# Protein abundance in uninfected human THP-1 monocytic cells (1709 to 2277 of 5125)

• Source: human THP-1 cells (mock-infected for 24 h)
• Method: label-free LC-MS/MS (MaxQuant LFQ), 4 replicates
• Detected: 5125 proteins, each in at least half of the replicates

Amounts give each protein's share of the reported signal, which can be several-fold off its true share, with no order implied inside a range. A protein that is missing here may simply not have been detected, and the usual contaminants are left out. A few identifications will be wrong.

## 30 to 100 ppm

• AAAS
• AACS
• AAK1
• AAMP
• AASDHPPT
• ABCD3
• ABI1
• ABR
• ABRAXAS2
• ACAA1
• ACAA2
• ACADS
• ACO1
• ACOX1
• ADD1
• ADPGK
• ADRM1
• AIF1
• AK3
• AKAP1
• AKT1
• ALAD
• ALCAM
• ANAPC7
• AP2A2
• APAF1
• APOBR
• APOOL
• ARAP1
• ARF4
• ARF6
• ARFGAP2
• ARFIP1
• ARHGAP15
• ARID2
• ARL6IP1
• ARMC6
• ARMC8
• ARPC5L
• ARPP19
• ARSB
• ASCC3
• ASH2L
• ATAD1
• ATG7
• ATOX1
• ATP5F1EP2/ATP5F1E
• ATP5MF
• ATP5MK
• ATP6AP1
• ATP6V0D1
• ATP6V1D
• ATP6V1F
• BAG3
• BCKDHA
• BDH1
• BLVRA
• BMS1
• BOD1L1
• BRD3
• BRI3BP
• BROX
• C1orf50
• C2orf49
• CARM1
• CCDC124
• CCDC22
• CCDC25
• CCDC6
• CCDC88B
• CCNT1
• CD2AP
• CD33
• CD99
• CDH13
• CDK2
• CDK5RAP3
• CDKN2AIP
• CEBPA
• CEBPZ
• CELF1
• CEP170
• CERS2
• CHAMP1
• CHCHD5
• CHP1
• CIRBP
• CISD2
• CKB
• CLEC11A
• CLEC3B
• CLNS1A
• CLPTM1L
• CNOT9
• COA7
• COASY
• COMMD9
• COMP
• COX17
• CPM
• CPOX
• CRYZ
• CSTF1
• CTDP1
• CTDSPL2
• CTNNBL1
• CTSA
• CUL3
• CUL4B
• CUL5
• CWC15
• CYB5B
• DAP3
• DARS2
• DBN1
• DBR1
• DCTN3
• DCTPP1
• DDX23
• DDX41
• DDX50
• DDX54
• DDX56
• DERA
• DGKZ
• DHX29
• DHX38
• DIABLO
• DIDO1
• DNAJC11
• DNAJC13
• DNAJC21
• DNAJC3
• DNAJC5
• DOK3
• DPM1
• DR1
• DRAP1
• DRG2
• DSTN
• DUS3L
• DUSP23
• DYNC1LI2
• DYNLRB1/DYNLRB2
• ECHDC1
• ECM1
• EIF2AK2
• EIF2B4
• EIF4A2
• EIF4G3
• ELMO1
• ELOVL1
• ELP1
• ENY2
• EPN1
• EPS15
• EPS15L1
• ERLIN1
• ERO1A
• EVL
• EXOSC1
• EXOSC2
• EXOSC3
• EXOSC7
• EXOSC9
• EZH2
• FAF2
• FAM107B
• FAM111A
• FAM136A
• FAM50A
• FAM98B
• FBP1
• FDFT1
• FIP1L1
• FIS1
• FMNL1
• FNTA
• FOXK1
• FRYL
• FTH1
• FTSJ3
• GAK
• GBF1
• GIGYF2
• GLB1
• GLMN
• GLS
• GMPPA
• GMPPB
• GMPR2
• GNE
• GNG10/DNAJC25
• GNL2
• GNPDA1
• GOLGA2
• GPKOW
• GPX4
• GRIPAP1
• GSDMD
• GTF2B
• GTF2F1
• GTF3C1
• GTPBP1
• GYS1
• HAGH
• HDHD5
• HEATR3
• HEBP2
• HGH1
• HK2
• HLA-B
• HMGN1
• HMOX2
• HNMT
• HPCAL1
• HSDL2
• HSPA4L
• HSPBP1
• HTATSF1
• IK
• IKBKB
• ILVBL
• INF2
• IQGAP2
• IQGAP3
• ISG15
• ISOC1
• IST1
• ITGA5
• JMJD1C
• KCNAB2
• KIF20A
• KIF2A
• KPNA3
• KRR1
• KTI12
• LAMTOR3
• LANCL2
• LARP7
• LCP2
• LGALS3
• LGALS8
• LILRB4
• LIMS1
• LNPEP
• LRCH4
• LRRC8C
• LSM8
• LTV1
• MAK16
• MAN2A1
• MANBA
• MAP4K4
• MARCKS
• MARK2
• MCCC1
• MCMBP
• MDC1
• MDN1
• MEMO1
• MEPCE
• METTL13
• MICOS10
• MIX23
• MMS19
• MOGS
• MPP1
• MRE11
• MRPL1
• MRPL13
• MRPL14
• MRPL39
• MRPL4
• MRPL43
• MRPL44
• MRPL46
• MRPL49
• MRPL50
• MRPS2
• MRPS22
• MRPS23
• MRPS27
• MRPS30
• MRPS5
• MRPS7
• MTCL1
• MTHFD2
• MTOR
• MTX2
• MYCBP2
• MYDGF
• MYO5A
• NCAPD3
• NCF4
• NCOR1
• NCSTN
• NDUFA12
• NDUFA13
• NDUFA2
• NDUFA4
• NDUFB9
• NDUFC2/NDUFC2-KCTD14
• NDUFS5
• NDUFV2
• NEDD8
• NELFA
• NELFB
• NFATC3
• NFKB1
• NHERF1
• NHLRC2
• NHP2
• NIP7
• NIPSNAP2
• NIPSNAP3A
• NKRF
• NME3
• NOC4L
• NOL11
• NPLOC4
• NRAS
• NUBP1
• NUCKS1
• NUDCD2
• NUDT1
• NUDT3
• NUFIP2
• NUP153
• NUP43
• NUSAP1
• NXF1
• OFD1
• OSBPL8
• OSGEP
• OVCA2
• OXA1L
• OXSR1
• P4HA1
• PAIP2
• PARN
• PBDC1
• PCYOX1
• PCYT2
• PDAP1
• PDCL3
• PDHX
• PDIA5
• PDXK
• PELP1
• PFDN5
• PGM3
• PGRMC1
• PHAX
• PIH1D1
• PIK3AP1
• PIK3CD
• PIK3R1
• PIP4K2A
• PIR
• PMM2
• PMVK
• PNO1
• POFUT1
• POGZ
• POLD3
• POLDIP2
• POLR1A
• POLR2C
• PPIG
• PPIP5K2
• PPME1
• PPP1CB
• PPP1CC
• PPP1R9B
• PPP3CA
• PPP4R3A
• PPP6C
• PRIM1
• PRIM2
• PRP4K
• PRPF31
• PRPF38A
• PRPF38B
• PRPS2
• PRPSAP1
• PRRC1
• PSMD10
• PSMG1
• PTCD3
• PTER
• PTPA
• PTPN12
• PTRHD1
• PUM1
• PURA
• PUS1
• PWP1
• PWP2
• PXK
• QDPR
• QKI
• RAB18
• RAB35
• RAB8A
• RAD23B
• RANBP9
• RB1
• RBL1
• RBM12B
• RBM26
• RBM28
• RDX
• RECQL
• RIC8A
• RICTOR
• RIF1
• RMDN1
• RNF20
• RO60
• RP2
• RPE
• RPL7L1
• RPP30
• RPRD2
• RPS6KA3
• RPUSD2
• RREB1
• RRM2
• RRP1
• RRP1B
• RSU1
• RTCA
• SAFB2
• SAR1B
• SATB2
• SCAF4
• SCAMP2
• SCFD1
• SCYL1
• SDF2L1
• SEC24A
• SEC61A1
• SEH1L
• SEPHS1
• SEPTIN6
• SF3B4
• SF3B6
• SIN3A
• SKIC2
• SKIC3
• SKIC8
• SLC1A5
• SLC25A13
• SLC25A22
• SLC35A4
• SMARCA2
• SMNDC1
• SNX1
• SNX27
• SNX6
• SPAST
• SPCS2
• SPECC1
• SPN
• SREK1
• SRGN
• SRP19
• STAG2
• STAT6
• STAU2
• STOM
• STRBP
• STX4
• SUMF2
• SUMO1
• SURF4
• SUZ12
• SWAP70
• SYPL1
• SZRD1
• SZT2
• TACC1
• TACC3
• TATDN1
• TBC1D15
• TBC1D5
• TBCB
• TBCD
• TBL2
• TBL3
• TBRG4
• TCIRG1
• TELO2
• TERF2IP
• TES
• TFB2M
• THOC1
• THUMPD1
• THYN1
• TIA1
• TIMM9
• TM9SF2
• TMEM43
• TNPO3
• TOE1
• TOMM34
• TOMM5
• TPD52
• TPMT
• TRA2A
• TRAPPC8
• TRIP6
• TRIR
• TRMT112
• TRMT2A
• TRRAP
• TSG101
• TUBA4A
• TUBGCP2
• TUBGCP3
• TXNDC9
• UAP1L1
• UBA3
• UBA7
• UBAP2
• UBE2S
• UBR5
• UBR7
• UFM1
• USP4
• USP47
• USP8
• USP9X
• UTP14A
• UTP15
• UTRN
• VAPB
• VAV3
• VPS26B
• VPS33B
• VPS36
• WAPL
• WASF2
• WBP11
• WDR18
• WDR33
• WDR91
• WIPF1
• WNK1
• XPOT
• XRCC1
• XRCC4
• YKT6
• YLPM1
• YY1
• ZC3H11A
• ZC3H15
• ZC3H18
• ZC3H4
• ZEB2
• ZFP91
• ZMYM3
• ZNF598
• ZNF638
• ZNF787
• ZPR1
• ZRANB2
• ZW10